== ENODL3 – Early nodulin-like protein 3 in Arabidopsis thaliana ==

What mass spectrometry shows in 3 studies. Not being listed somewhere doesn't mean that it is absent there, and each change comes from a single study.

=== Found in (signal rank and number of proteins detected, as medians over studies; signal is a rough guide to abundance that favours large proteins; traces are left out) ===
embryo  rank 860 of 1900 (1 study)
seed  rank 1900 of 7800 (1 study)

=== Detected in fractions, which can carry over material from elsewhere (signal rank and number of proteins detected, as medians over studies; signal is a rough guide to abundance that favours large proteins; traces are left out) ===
seed, monosomes  rank 460 of 6300 (1 study)
seed, polysomes  rank 670 of 5300 (1 study)

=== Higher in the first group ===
seeds of Arabidopsis thaliana accession Cvi-0 vs seeds of Arabidopsis thaliana accession Col-0 | Cvi-0 vs Col-0, imbibed seeds, monosomal fraction | 5.6× (n=3)